**Core protein OPG114 (OPG114), Vaccinia virus [P04300]**

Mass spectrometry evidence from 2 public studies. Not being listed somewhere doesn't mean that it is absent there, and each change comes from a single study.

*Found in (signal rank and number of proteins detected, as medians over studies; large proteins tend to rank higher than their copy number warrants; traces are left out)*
HFFF-TERT fibroblasts (Homo sapiens with Vaccinia virus)	#1600 of 7200 (1 study)

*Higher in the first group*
human HFFF-TERT fibroblasts | vaccinia virus 6 h vs 18 h mock | 4.7-fold (n=3)
human HFFF-TERT fibroblasts | vaccinia virus 8 h vs 18 h mock | 13-fold (n=3)
human HFFF-TERT fibroblasts | vaccinia virus 12 h vs 18 h mock | 29-fold (n=3)
human HFFF-TERT fibroblasts | vaccinia virus 18 h vs 18 h mock | 49-fold (n=3)
human HFFF-TERT fibroblasts | C6L-deleted vs wild-type vaccinia virus infection (12 h) | 1.6-fold (n=3)
human PANC-1 pancreatic carcinoma cells | vvDD-IL15 vaccinia virus infection vs mock | 3.9-fold (n=4)
human PANC-1 pancreatic carcinoma cells | vvDD-IL2 vaccinia virus infection vs mock | 3.6-fold (n=4)

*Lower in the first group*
human HFFF-TERT fibroblasts | MG132 (from 2 h after infection) vs no MG132, in vaccinia virus infection at 12 h | 3.6-fold (n=3)